Protein content of untreated human SiHa cervical carcinoma cells (rows 1–204 of 1434)

SiHa is a human cervical squamous cell carcinoma line that carries integrated HPV16 DNA. These cells were grown in culture and exposed only to the dimethyl sulfoxide solvent for 24 hours, as controls for treatment with the investigational heteroarotinoid SHetA2. Whole-cell protein extracts were analysed by label-free mass spectrometry.

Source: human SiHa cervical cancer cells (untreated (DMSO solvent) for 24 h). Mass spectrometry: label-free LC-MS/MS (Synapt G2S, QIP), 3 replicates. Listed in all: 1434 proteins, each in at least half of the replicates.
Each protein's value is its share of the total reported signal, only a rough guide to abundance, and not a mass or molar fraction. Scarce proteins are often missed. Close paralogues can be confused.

gene	accession	abundance (%)
ACTB	P60709	1.6
ACTG1	P63261	1.5
PKM	P14618	1.2
HSP90AA1	P07900	1.1
HSPA8	P11142	0.99
HSP90AB1	P08238	0.91
ACTA2	P62736	0.88
KRT7	P08729	0.87
GAPDH	P04406	0.82
TUBA1B	P68363	0.8
ENO1	P06733	0.79
TUBA1A	Q71U36	0.78
TUBA1C	Q9BQE3	0.74
ACTN4	O43707	0.73
KRT17	Q04695	0.66
EEF2	P13639	0.63
KRT8	P05787	0.62
TUBB4B	P68371	0.61
TUBB	P07437	0.6
HSPD1	P10809	0.59
TUBA3C	P0DPH7	0.58
TUBA3D	P0DPH8	0.58
TUBA4A	P68366	0.55
TUBB3	Q13509	0.54
LDHA	P00338	0.54
TUBA3E	Q6PEY2	0.53
EEF1A1P5	Q5VTE0	0.52
PGK1	P00558	0.52
EEF1A1	P68104	0.52
HSPA1A	P0DMV8	0.52
HSPA1B	P0DMV9	0.52
POTEE	Q6S8J3	0.5
TUBB2A	Q13885	0.5
TUBB2B	Q9BVA1	0.5
PPIA	P62937	0.49
IQGAP1	P46940	0.48
TUBB4A	P04350	0.47
HSPA5	P11021	0.45
ACTN1	P12814	0.45
ANXA2	P07355	0.45
POTEF	A5A3E0	0.43
TPI1	P60174	0.42
ACTBL2	Q562R1	0.41
PRDX1	Q06830	0.4
CLTC	Q00610	0.4
TUBA8	Q9NY65	0.37
TKT	P29401	0.37
HSPA2	P54652	0.36
ANXA2P2	A6NMY6	0.35
EIF4A1	P60842	0.35
GPI	P06744	0.35
UBA1	P22314	0.34
PDIA3	P30101	0.34
LMNA	P02545	0.34
EEF1A2	Q05639	0.34
YWHAE	P62258	0.33
ATP5F1B	P06576	0.33
HSP90B1	P14625	0.32
HNRNPA2B1	P22626	0.31
POTEI	P0CG38	0.3
HSP90AB3P	Q58FF7	0.3
P4HB	P07237	0.3
MSN	P26038	0.29
TUBB6	Q9BUF5	0.28
EZR	P15311	0.27
PFN1	P07737	0.27
POTEKP	Q9BYX7	0.27
TAGLN2	P37802	0.27
KRT18	P05783	0.27
ANXA5	P08758	0.27
MYH9	P35579	0.27
POTEJ	P0CG39	0.27
ANXA1	P04083	0.27
NQO1	P15559	0.27
HSP90AB2P	Q58FF8	0.27
KRT14	P02533	0.26
HNRNPK	P61978	0.26
HSPA9	P38646	0.25
YWHAZ	P63104	0.25
AKR1B1	P15121	0.25
HSPA1L	P34931	0.25
HNRNPH1	P31943	0.25
H2BC15	Q99877	0.25
H2BC13	Q99880	0.25
H2BC18	Q5QNW6	0.25
H2BC12	O60814	0.25
H2BC4	P62807	0.25
H2BC14	Q99879	0.25
H2BC12L	P57053	0.25
CCT8	P50990	0.24
HSP90AA2P	Q14568	0.24
ALDOA	P04075	0.24
CCT3	P49368	0.24
HNRNPA1	P09651	0.23
HSPA6	P17066	0.23
EIF4A2	Q14240	0.23
ACTN2	P35609	0.22
YWHAB	P31946	0.22
RACK1	P63244	0.21
NME2	P22392	0.21
H2BC3	P33778	0.21
H2BC21	Q16778	0.21
H2BC11	P06899	0.21
H2BC17	P23527	0.21
H2BC26	Q8N257	0.21
HNRNPM	P52272	0.21
PABPC1	P11940	0.21
TUBB8	Q3ZCM7	0.19
HNRNPU	Q00839	0.19
YWHAQ	P27348	0.19
RDX	P35241	0.19
DDX5	P17844	0.19
NME1	P15531	0.18
HNRNPA1L2	Q32P51	0.18
EEF1G	P26641	0.18
RPS3	P23396	0.18
CCT2	P78371	0.18
TCP1	P17987	0.17
PPIB	P23284	0.17
AHCY	P23526	0.17
HSPA4	P34932	0.17
TUBB8B	A6NNZ2	0.16
DHX9	Q08211	0.16
SLC3A2	P08195	0.16
CFL1	P23528	0.16
ENO3	P13929	0.16
DDX17	Q92841	0.16
HNRNPC	P07910	0.16
MYL6	P60660	0.16
STIP1	P31948	0.16
GOT2	P00505	0.16
RPS3A	P61247	0.16
YWHAG	P61981	0.16
PCBP1	Q15365	0.16
HNRNPA3	P51991	0.16
NCL	P19338	0.16
ACTN3	Q08043	0.15
GSTP1	P09211	0.15
CCT7	Q99832	0.15
PRDX6	P30041	0.15
PEBP1	P30086	0.15
TXN	P10599	0.15
HNRNPH2	P55795	0.15
RPS8	P62241	0.15
RPS27A	P62979	0.15
HSPE1	P61604	0.15
PLS3	P13797	0.15
SFN	P31947	0.15
RAN	P62826	0.15
CALM2	P0DP24	0.15
ATP5F1A	P25705	0.15
VCL	P18206	0.14
KRT19	P08727	0.14
KPNB1	Q14974	0.14
YWHAH	Q04917	0.14
RPL4	P36578	0.14
VCP	P55072	0.14
ENO2	P09104	0.14
MDH2	P40926	0.14
EIF4A3	P38919	0.14
HNRNPF	P52597	0.13
LDHB	P07195	0.13
NPM1	P06748	0.13
NME2P1	O60361	0.13
SF3B3	Q15393	0.13
PGAM1	P18669	0.13
EEF1D	P29692	0.13
MDH1	P40925	0.13
CLTCL1	P53675	0.13
MTHFD1	P11586	0.13
PRDX2	P32119	0.13
HSPA7	P48741	0.13
RPLP0	P05388	0.13
RPSA	P08865	0.13
CCT5	P48643	0.13
RPL7A	P62424	0.12
PCBP2	Q15366	0.12
HSPH1	Q92598	0.12
KRT16	P08779	0.12
UBA52	P62987	0.12
GDI2	P50395	0.12
UBC	P0CG48	0.12
SERPINH1	P50454	0.12
PGK2	P07205	0.12
H2AC20	Q16777	0.12
H2AC12	Q96KK5	0.12
CCT6A	P40227	0.12
HADHA	P40939	0.12
CCT4	P50991	0.12
HSP90AA5P	Q58FG0	0.12
HSPB1	P04792	0.12
TUBB1	Q9H4B7	0.12
SFPQ	P23246	0.12
RPS2	P15880	0.11
SYNCRIP	O60506	0.11
CSE1L	P55060	0.11
TALDO1	P37837	0.11
HSP90AA4P	Q58FG1	0.11
PDIA6	Q15084	0.11
AARS1	P49588	0.11
IDH1	O75874	0.11
DDX3X	O00571	0.11
H2AC4	P04908	0.11
PPIAL4A	Q9Y536	0.11

The most abundant proteins are the usual ones for cultured cells: cytoplasmic actins, tubulins, HSP90 and HSC70 chaperones, and glycolytic enzymes such as pyruvate kinase, GAPDH and enolase. Keratins 7, 8 and 17 rank high, which fits the epithelial origin of the line. Muscle actin and many tubulin isoforms appear because they share peptides with the cytoplasmic forms, so they should not be read as evidence of muscle or neuronal proteins.